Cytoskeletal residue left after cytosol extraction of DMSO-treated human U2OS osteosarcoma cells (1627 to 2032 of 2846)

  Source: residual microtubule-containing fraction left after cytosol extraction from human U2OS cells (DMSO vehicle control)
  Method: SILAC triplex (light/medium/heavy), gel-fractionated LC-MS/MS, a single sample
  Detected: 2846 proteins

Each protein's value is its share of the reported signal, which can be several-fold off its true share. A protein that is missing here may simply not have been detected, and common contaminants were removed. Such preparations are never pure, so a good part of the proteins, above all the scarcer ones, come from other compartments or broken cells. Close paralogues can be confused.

gene	name	abundance (ppm)
NF2	Merlin	16
SENP3	Sentrin-specific protease 3	16
AKR1B1	Aldo-keto reductase family 1 member B1	16
FHL1	Four and a half LIM domains protein 1	16
CDC27	Cell division cycle protein 27 homolog	16
MRPS7	Small ribosomal subunit protein uS7m	16
HMGA1	High mobility group protein HMG-I/HMG-Y	16
ITGB5	Integrin beta-5	16
ERLIN2	Erlin-2	16
MICOS10	MICOS complex subunit MIC10	16
NHERF1	Na(+)/H(+) exchange regulatory cofactor NHE-RF1	16
NFAT5	Nuclear factor of activated T-cells 5	16
USP42	Ubiquitin carboxyl-terminal hydrolase 42	16
DARS1	Aspartate--tRNA ligase, cytoplasmic	16
SMARCA1	SWI/SNF-related matrix-associated actin-dependent regulator of chromatin subfamily A member 1	16
ING4	Inhibitor of growth protein 4	16
AP2A2	AP-2 complex subunit alpha-2	16
CS	Citrate synthase, mitochondrial	16
MRTFA	Myocardin-related transcription factor A	16
EEF1A2	Elongation factor 1-alpha 2	16
TOMM20	Mitochondrial import receptor subunit TOM20 homolog	16
KPNA3	Importin subunit alpha-4	15
PYCR2	Pyrroline-5-carboxylate reductase 2	15
ATXN2	Ataxin-2	15
MRPS9	Small ribosomal subunit protein uS9m	15
MRPS26	Small ribosomal subunit protein mS26	15
DCAF1	DDB1- and CUL4-associated factor 1	15
CKS1B	Cyclin-dependent kinases regulatory subunit 1	15
PLOD3	Multifunctional procollagen lysine hydroxylase and glycosyltransferase LH3	15
CDK12	Cyclin-dependent kinase 12	15
PSMD8	26S proteasome non-ATPase regulatory subunit 8	15
RBP1	Retinol-binding protein 1	15
TSN	Translin	15
PARD3	Partitioning defective 3 homolog	15
PAFAH1B1	Platelet-activating factor acetylhydrolase IB subunit beta	15
COMT	Catechol O-methyltransferase	15
TRIP10	Cdc42-interacting protein 4	15
LBR	Delta(14)-sterol reductase LBR	15
CHP1	Calcineurin B homologous protein 1	15
ETFA	Electron transfer flavoprotein subunit alpha, mitochondrial	15
ASCC3	Activating signal cointegrator 1 complex subunit 3	15
GON4L	GON-4-like protein	15
RABL3	Rab-like protein 3	15
SPC24	Kinetochore protein Spc24	15
FXR2	RNA-binding protein FXR2	15
ZCRB1	Zinc finger CCHC-type and RNA-binding motif-containing protein 1	15
TEFM	Transcription elongation factor, mitochondrial	15
DOCK7	Dedicator of cytokinesis protein 7	15
NDUFA2	NADH dehydrogenase [ubiquinone] 1 alpha subcomplex subunit 2	15
OTUB1	Ubiquitin thioesterase OTUB1	15
GTF2F2	General transcription factor IIF subunit 2	15
BUD23	18S rRNA (guanine-N(7))-methyltransferase	15
TGIF2LX/TGIF2LY	Homeobox protein TGIF2LX	15
SIGMAR1	Sigma non-opioid intracellular receptor 1	15
TOM1	Target of Myb1 membrane trafficking protein	15
ACADVL	Very long-chain specific acyl-CoA dehydrogenase, mitochondrial	15
CREB1/ATF1	Cyclic AMP-responsive element-binding protein 1	15
THOC5	THO complex subunit 5	15
NXF1	Nuclear RNA export factor 1	15
SREK1	Splicing regulatory glutamine/lysine-rich protein 1	15
USP39	Ubiquitin carboxyl-terminal hydrolase 39	15
SUDS3	Sin3 histone deacetylase corepressor complex component SDS3	14
CPSF7	Cleavage and polyadenylation specificity factor subunit 7	14
KIF2C	Kinesin-like protein KIF2C	14
NSL1	Kinetochore-associated protein NSL1 homolog	14
CLASRP	CLK4-associating serine/arginine rich protein	14
RRAGC/RRAGD	Ras-related GTP-binding protein C	14
ZNF281	Zinc finger protein 281	14
GTF3C5	General transcription factor 3C polypeptide 5	14
TBL1XR1/TBL1X/TBL1Y	F-box-like/WD repeat-containing protein TBL1XR1	14
SMNDC1	Survival of motor neuron-related-splicing factor 30	14
MMGT1	ER membrane protein complex subunit 5	14
PRR14L	Protein PRR14L	14
TRIM33	E3 ubiquitin-protein ligase TRIM33	14
MRPS18C	Small ribosomal subunit protein bS18m	14
WASHC2A/WASHC2C	WASH complex subunit 2A	14
HMG20A	High mobility group protein 20A	14
TPM4	Tropomyosin alpha-4 chain	14
DPY30	Protein dpy-30 homolog	14
TSR1	Pre-rRNA-processing protein TSR1 homolog	14
PAXBP1	PAX3- and PAX7-binding protein 1	14
TMOD2	Tropomodulin-2	14
ACTBL2	Beta-actin-like protein 2	14
NUP58	Nucleoporin p58/p45	14
ITGA5	Integrin alpha-5	14
MRPL28	Large ribosomal subunit protein bL28m	14
SCAF11	Protein SCAF11	14
ANAPC1	Anaphase-promoting complex subunit 1	14
NDUFB5	NADH dehydrogenase [ubiquinone] 1 beta subcomplex subunit 5, mitochondrial	14
ADRM1	Proteasomal ubiquitin receptor ADRM1	14
POP4	Ribonuclease P protein subunit p29	14
WDR1	WD repeat-containing protein 1	14
MTCH1	Mitochondrial carrier homolog 1	14
PALS2	Protein PALS2	14
QSER1	Glutamine and serine-rich protein 1	14
LAMTOR4	Ragulator complex protein LAMTOR4	14
PDHX	Pyruvate dehydrogenase protein X component, mitochondrial	14
TYMS	Thymidylate synthase	13
SFSWAP	Splicing factor, suppressor of white-apricot homolog	13
NCLN	BOS complex subunit NCLN	13
RFLNB	Refilin-B	13
ECHS1	Enoyl-CoA hydratase, mitochondrial	13
TMEM167A	Protein kish-A	13
CACTIN	Splicing factor Cactin	13
NCAPD2	Condensin complex subunit 1	13
TNRC6B	Trinucleotide repeat-containing gene 6B protein	13
NDUFA4	Cytochrome c oxidase subunit NDUFA4	13
ARPC1A	Actin-related protein 2/3 complex subunit 1A	13
ECH1	Delta(3,5)-Delta(2,4)-dienoyl-CoA isomerase, mitochondrial	13
THOC6	THO complex subunit 6	13
CLPX	ATP-dependent clpX-like chaperone, mitochondrial	13
MED7	Mediator of RNA polymerase II transcription subunit 7	13
SEC24C	Protein transport protein Sec24C	13
LPP	Lipoma-preferred partner	13
FSCN1	Fascin	13
NUDCD3	NudC domain-containing protein 3	13
MCM5	DNA replication licensing factor MCM5	13
SGF29	SAGA-associated factor 29	13
MACROH2A2	Core histone macro-H2A.2	13
TMX1	Thioredoxin-related transmembrane protein 1	13
MED18	Mediator of RNA polymerase II transcription subunit 18	13
COPG2	Coatomer subunit gamma-2	13
PSMD12	26S proteasome non-ATPase regulatory subunit 12	13
CWC22	Pre-mRNA-splicing factor CWC22 homolog	13
MRPS35	Small ribosomal subunit protein mS35	13
FKBP1A	Peptidyl-prolyl cis-trans isomerase FKBP1A	13
POLR1E	DNA-directed RNA polymerase I subunit RPA49	13
BPTF	Nucleosome-remodeling factor subunit BPTF	13
ATP6V1F	V-type proton ATPase subunit F	13
SIPA1L1	Signal-induced proliferation-associated 1-like protein 1	13
MRPL48	Large ribosomal subunit protein mL48	13
TRAM1	Translocating chain-associated membrane protein 1	13
ZNF622	Cytoplasmic 60S subunit biogenesis factor ZNF622	13
INCENP	Inner centromere protein	13
SAP30BP	SAP30-binding protein	13
IPO4	Importin-4	13
NAGK	N-acetyl-D-glucosamine kinase	13
PRKAR2B	cAMP-dependent protein kinase type II-beta regulatory subunit	13
PSMC2	26S proteasome regulatory subunit 7	12
PHLDB1	Pleckstrin homology-like domain family B member 1	12
AGO2	Protein argonaute-2	12
CCDC86	Coiled-coil domain-containing protein 86	12
CCN2	CCN family member 2	12
COL12A1	Collagen alpha-1(XII) chain	12
WDR77	Methylosome protein WDR77	12
REPS1	RalBP1-associated Eps domain-containing protein 1	12
GTF2H4	General transcription factor IIH subunit 4	12
MRGBP	MRG/MORF4L-binding protein	12
ABCA7	Phospholipid-transporting ATPase ABCA7	12
TMED5	Transmembrane emp24 domain-containing protein 5	12
TMEM256	Transmembrane protein 256	12
GET3	ATPase GET3	12
COL4A1	Collagen alpha-1(IV) chain	12
TIA1	Cytotoxic granule associated RNA binding protein TIA1	12
PLGRKT	Plasminogen receptor (KT)	12
NOL12	Nucleolar protein 12	12
LIG3	DNA ligase 3	12
EIF5	Eukaryotic translation initiation factor 5	12
NFYC	Nuclear transcription factor Y subunit gamma	12
TTF1	Transcription termination factor 1	12
COMMD9	COMM domain-containing protein 9	12
OSBPL3	Oxysterol-binding protein-related protein 3	12
MRPL14	Large ribosomal subunit protein uL14m	12
DNAJB1	DnaJ homolog subfamily B member 1	12
RRAS2	Ras-related protein R-Ras2	12
ABCD3	ATP-binding cassette sub-family D member 3	12
DDX23	Probable ATP-dependent RNA helicase DDX23	12
RAB1A	Ras-related protein Rab-1A	12
TAF12	Transcription initiation factor TFIID subunit 12	12
ZMPSTE24	CAAX prenyl protease 1 homolog	12
TECR	Very-long-chain enoyl-CoA reductase	12
TRMT10C	tRNA methyltransferase 10 homolog C	12
PHC3	Polyhomeotic-like protein 3	12
TPX2	Targeting protein for Xklp2	12
TACC3	Transforming acidic coiled-coil-containing protein 3	12
COL5A1	Collagen alpha-1(V) chain	12
EDF1	Endothelial differentiation-related factor 1	12
MOGS	Mannosyl-oligosaccharide glucosidase	12
ZMYM3	Zinc finger MYM-type protein 3	12
EIF2B5	Translation initiation factor eIF2B subunit epsilon	12
CDCA2	Cell division cycle-associated protein 2	12
ERLEC1	Endoplasmic reticulum lectin 1	12
NSMCE4A	Non-structural maintenance of chromosomes element 4 homolog A	12
MTHFD1L	Monofunctional C1-tetrahydrofolate synthase, mitochondrial	12
DCAF7	DDB1- and CUL4-associated factor 7	12
GMFB	Glia maturation factor beta	12
COL2A1	Collagen alpha-1(II) chain	12
DHX16	Pre-mRNA-splicing factor ATP-dependent RNA helicase DHX16	12
NF1	Neurofibromin	12
GPI	Glucose-6-phosphate isomerase	11
FKBP15	FK506-binding protein 15	11
GLG1	Golgi apparatus protein 1	11
SLC4A7	Sodium bicarbonate cotransporter 3	11
SRPRA	Signal recognition particle receptor subunit alpha	11
UNC45A	Protein unc-45 homolog A	11
SORBS1	Sorbin and SH3 domain-containing protein 1	11
P4HA2	Prolyl 4-hydroxylase subunit alpha-2	11
ADGRV1	Adhesion G-protein coupled receptor V1	11
ZC3H11A	Zinc finger CCCH domain-containing protein 11A	11
DDX55	ATP-dependent RNA helicase DDX55	11
HERC2	E3 ubiquitin-protein ligase HERC2	11
EIF4E2	Eukaryotic translation initiation factor 4E type 2	11
MCAM	Cell surface glycoprotein MUC18	11
FIS1	Mitochondrial fission 1 protein	11
PSME2	Proteasome activator complex subunit 2	11
PPP4R1	Serine/threonine-protein phosphatase 4 regulatory subunit 1	11
CBFB	Core-binding factor subunit beta	11
PEX14	Peroxisomal membrane protein PEX14	11
YARS1	Tyrosine--tRNA ligase, cytoplasmic	11
SLC25A11	Mitochondrial 2-oxoglutarate/malate carrier protein	11
SYF2	Pre-mRNA-splicing factor SYF2	11
MED27	Mediator of RNA polymerase II transcription subunit 27	11
MAN2A1	Alpha-mannosidase 2	11
AARS1	Alanine--tRNA ligase, cytoplasmic	11
TXNDC5	Thioredoxin domain-containing protein 5	11
COMMD1	COMM domain-containing protein 1	11
MAPK1	Mitogen-activated protein kinase 1	11
NEDD8	Ubiquitin-like protein NEDD8	11
PI4KA	Phosphatidylinositol 4-kinase alpha	11
PHC1	Polyhomeotic-like protein 1	11
DIDO1	Death-inducer obliterator 1	11
IPO9	Importin-9	11
TCF12	Transcription factor 12	11
RCOR1	REST corepressor 1	11
TPP2	Tripeptidyl-peptidase 2	11
SMPD4	Sphingomyelin phosphodiesterase 4	11
ELAVL2/ELAVL4	ELAV-like protein 2	11
NIN	Ninein	11
ARL1	ADP-ribosylation factor-like protein 1	11
CNOT2	CCR4-NOT transcription complex subunit 2	11
RAB14	Ras-related protein Rab-14	10
TAX1BP1	Tax1-binding protein 1	10
LIMS1/LIMS2	LIM and senescent cell antigen-like-containing domain protein 1	10
TMED1	Transmembrane emp24 domain-containing protein 1	10
NCOA5	Nuclear receptor coactivator 5	10
RBBP6	E3 ubiquitin-protein ligase RBBP6	10
CWC15	Spliceosome-associated protein CWC15 homolog	10
CHRAC1	Chromatin accessibility complex protein 1	10
PGRMC2	Membrane-associated progesterone receptor component 2	10
PAK1IP1	p21-activated protein kinase-interacting protein 1	10
CLASP1	CLIP-associating protein 1	10
TATDN1	Deoxyribonuclease TATDN1	10
DDX31	ATP-dependent DNA helicase DDX31	10
LUM	Lumican	10
SCO1	Protein SCO1 homolog, mitochondrial	10
PLP2	Proteolipid protein 2	10
MAP1S	Microtubule-associated protein 1S	10
DIAPH1	Protein diaphanous homolog 1	10
ASF1B	Histone chaperone ASF1B	10
UQCC1	Ubiquinol-cytochrome c reductase complex assembly factor 1	10
MED15	Mediator of RNA polymerase II transcription subunit 15	10
MYCBP2	E3 ubiquitin-protein ligase MYCBP2	10
PIH1D1	PIH1 domain-containing protein 1	10
MASTL	Serine/threonine-protein kinase greatwall	9.9
SOAT1	Sterol O-acyltransferase 1	9.9
AP1S2	AP-1 complex subunit sigma-2	9.9
CNPY3	Protein canopy homolog 3	9.9
ARVCF	Splicing regulator ARVCF	9.9
CEBPB	CCAAT/enhancer-binding protein beta	9.9
FDPS	Farnesyl pyrophosphate synthase	9.9
PNISR	Arginine/serine-rich protein PNISR	9.8
RBMXL1	RNA binding motif protein, X-linked-like-1	9.8
PTCD3	Small ribosomal subunit protein mS39	9.8
DYNC1I2	Cytoplasmic dynein 1 intermediate chain 2	9.8
RRM2	Ribonucleoside-diphosphate reductase subunit M2	9.8
CENPVL2/CENPVL1/CENPVL3	Centromere protein V-like protein 2	9.8
DYNLT1	Dynein light chain Tctex-type 1	9.8
CALB2	Calretinin	9.8
TIMM10B	Mitochondrial import inner membrane translocase subunit Tim10 B	9.8
DYSF	Dysferlin	9.7
EIF2S3/EIF2S3B	Eukaryotic translation initiation factor 2 subunit 3	9.7
MRPL39	Large ribosomal subunit protein mL39	9.7
HIGD2A	HIG1 domain family member 2A, mitochondrial	9.7
LAMTOR2	Ragulator complex protein LAMTOR2	9.7
APEX1	DNA repair nuclease/redox regulator APEX1	9.7
THOC2	THO complex subunit 2	9.7
FAM98A	Protein FAM98A	9.7
CLIC2	Chloride intracellular channel protein 2	9.6
MED13	Mediator of RNA polymerase II transcription subunit 13	9.6
SYNJ2BP	Synaptojanin-2-binding protein	9.6
KAT7	Histone acetyltransferase KAT7	9.6
NDUFV1	NADH dehydrogenase [ubiquinone] flavoprotein 1, mitochondrial	9.6
MRPL2	Large ribosomal subunit protein uL2m	9.5
ELOVL5	Very long chain fatty acid elongase 5	9.5
RRAGA/RRAGB	Ras-related GTP-binding protein A	9.5
PBDC1	Protein PBDC1	9.4
MICAL2	[F-actin]-monooxygenase MICAL2	9.4
GPATCH8	G patch domain-containing protein 8	9.4
PFN2	Profilin-2	9.4
PHRF1	PHD and RING finger domain-containing protein 1	9.4
UACA	Uveal autoantigen with coiled-coil domains and ankyrin repeats	9.4
APOL2	Apolipoprotein L2	9.4
MRPS11	Small ribosomal subunit protein uS11m	9.4
SNAP29	Synaptosomal-associated protein 29	9.3
NDUFB4	NADH dehydrogenase [ubiquinone] 1 beta subcomplex subunit 4	9.3
RPP38	Ribonuclease P protein subunit p38	9.3
BAK1	Bcl-2 homologous antagonist/killer	9.3
THAP12	52 kDa repressor of the inhibitor of the protein kinase	9.3
PXN	Paxillin	9.3
CTCF	Transcriptional repressor CTCF	9.2
PSMD11	26S proteasome non-ATPase regulatory subunit 11	9.2
GOLGA4	Golgin subfamily A member 4	9.2
MPV17	Mitochondrial inner membrane protein Mpv17	9.2
KNOP1	Lysine-rich nucleolar protein 1	9.2
NCOR1	Nuclear receptor corepressor 1	9.2
UTP11	Probable U3 small nucleolar RNA-associated protein 11	9.2
BRD1	Bromodomain-containing protein 1	9.1
RBPMS2	RNA-binding protein with multiple splicing 2	9.1
AURKB	Aurora kinase B	9.1
ALMS1	Centrosome-associated protein ALMS1	9.1
RB1CC1	RB1-inducible coiled-coil protein 1	9.1
TRIO	Triple functional domain protein	9.1
TMEM14C	Transmembrane protein 14C	9.1
TXNDC9	Thioredoxin domain-containing protein 9	9.1
ABCE1	ATP-binding cassette sub-family E member 1	9.1
PRNP	Major prion protein	9
RING1	E3 ubiquitin-protein ligase RING1	9
ATAD1	Outer mitochondrial transmembrane helix translocase	9
COPS8	COP9 signalosome complex subunit 8	9
LAMTOR5	Ragulator complex protein LAMTOR5	9
NCKAP1	Nck-associated protein 1	9
TRIP12	E3 ubiquitin-protein ligase TRIP12	8.9
PUM2	Pumilio homolog 2	8.9
ARL6IP5	PRA1 family protein 3	8.9
HMMR	Hyaluronan mediated motility receptor	8.9
IDH3A	Isocitrate dehydrogenase [NAD] subunit alpha, mitochondrial	8.9
SMARCD2	SWI/SNF-related matrix-associated actin-dependent regulator of chromatin subfamily D member 2	8.9
APMAP	Adipocyte plasma membrane-associated protein	8.9
FAM169A	Soluble lamin-associated protein of 75 kDa	8.8
LAMC2	Laminin subunit gamma-2	8.8
BRMS1	Breast cancer metastasis-suppressor 1	8.8
GEMIN8	Gem-associated protein 8	8.8
PLIN3	Perilipin-3	8.8
SPR	Sepiapterin reductase	8.8
CRMP1	Dihydropyrimidinase-related protein 1	8.8
HM13	Signal peptide peptidase	8.7
NDUFB9	NADH dehydrogenase [ubiquinone] 1 beta subcomplex subunit 9	8.7
PTRH2	Peptidyl-tRNA hydrolase 2, mitochondrial	8.7
ATP2A2	Sarcoplasmic/endoplasmic reticulum calcium ATPase 2	8.7
VTI1B	Vesicle transport through interaction with t-SNAREs homolog 1B	8.7
CCNC	Cyclin-C	8.6
NDUFB8	NADH dehydrogenase [ubiquinone] 1 beta subcomplex subunit 8, mitochondrial	8.6
ATP5MG	ATP synthase F(0) complex subunit g, mitochondrial	8.6
EFL1	Elongation factor-like GTPase 1	8.6
ELOVL1	Very long chain fatty acid elongase 1	8.5
TAF10	Transcription initiation factor TFIID subunit 10	8.5
CSTF2T	Cleavage stimulation factor subunit 2 tau variant	8.5
LMAN2	Vesicular integral-membrane protein VIP36	8.5
ARF5	ADP-ribosylation factor 5	8.5
PRKAR1A	cAMP-dependent protein kinase type I-alpha regulatory subunit	8.4
REXO2	Oligoribonuclease, mitochondrial	8.4
DYNC1LI1	Cytoplasmic dynein 1 light intermediate chain 1	8.4
MRPS21	Small ribosomal subunit protein bS21m	8.4
CD2AP	CD2-associated protein	8.3
NCAPH	Condensin complex subunit 2	8.3
EP300	Histone acetyltransferase p300	8.3
TXNL1	Thioredoxin-like protein 1	8.3
RAD23B	UV excision repair protein RAD23 homolog B	8.3
MED14	Mediator of RNA polymerase II transcription subunit 14	8.2
CKMT1A/CKMT2	Creatine kinase U-type, mitochondrial	8.2
HIGD1A	HIG1 domain family member 1A, mitochondrial	8.2
CRNKL1	Crooked neck-like protein 1	8.2
USP16	Ubiquitin carboxyl-terminal hydrolase 16	8.2
ZNF592	Zinc finger protein 592	8.2
COIL	Coilin	8.1
WBP2	WW domain-binding protein 2	8.1
TOMM70	Mitochondrial import receptor subunit TOM70	8.1
MGST1	Microsomal glutathione S-transferase 1	8.1
CIZ1	Cip1-interacting zinc finger protein	8.1
CAP1	Adenylyl cyclase-associated protein 1	8
LSM1	U6 snRNA-associated Sm-like protein LSm1	8
PSAT1	Phosphoserine aminotransferase	8
PCBD1	Pterin-4-alpha-carbinolamine dehydratase	8
CTSD	Cathepsin D	7.9
ARFGAP2	ADP-ribosylation factor GTPase-activating protein 2	7.9
NCAPG	Condensin complex subunit 3	7.9
RPAP3	RNA polymerase II-associated protein 3	7.9
MED24	Mediator of RNA polymerase II transcription subunit 24	7.8
GOLPH3	Golgi phosphoprotein 3	7.8
CCDC137	Coiled-coil domain-containing protein 137	7.8
LPIN3	Phosphatidate phosphatase LPIN3	7.8
PPP2R5C	Serine/threonine-protein phosphatase 2A 56 kDa regulatory subunit gamma isoform	7.8
TMX2	Thioredoxin-related transmembrane protein 2	7.8
CDK2	Cyclin-dependent kinase 2	7.7
KIF11	Kinesin-like protein KIF11	7.7
DMAC2	Distal membrane-arm assembly complex protein 2	7.7
AAAS	Aladin	7.7
ZC3H7A	Zinc finger CCCH domain-containing protein 7A	7.7
MESD	LRP chaperone MESD	7.7
PCGF6	Polycomb group RING finger protein 6	7.7
ANP32E	Acidic leucine-rich nuclear phosphoprotein 32 family member E	7.6
LAMA5	Laminin subunit alpha-5	7.6
TOR1AIP1	Torsin-1A-interacting protein 1	7.6
SLC25A32	Solute carrier family 25 member 32	7.6
SLC39A7	Zinc transporter SLC39A7	7.6
EPHA2	Ephrin type-A receptor 2	7.6
NSMCE2	E3 SUMO-protein ligase NSE2	7.5
POP5	Ribonuclease P/MRP protein subunit POP5	7.5
DNAJB6	DnaJ homolog subfamily B member 6	7.5
LANCL2	LanC-like protein 2	7.5
KDM4A	Lysine-specific demethylase 4A	7.5
TPM2	Tropomyosin beta chain	7.5
TIMM13	Mitochondrial import inner membrane translocase subunit Tim13	7.5
CYRIB	CYFIP-related Rac1 interactor B	7.5
MRPL24	Large ribosomal subunit protein uL24m	7.5
BRMS1L	Breast cancer metastasis-suppressor 1-like protein	7.4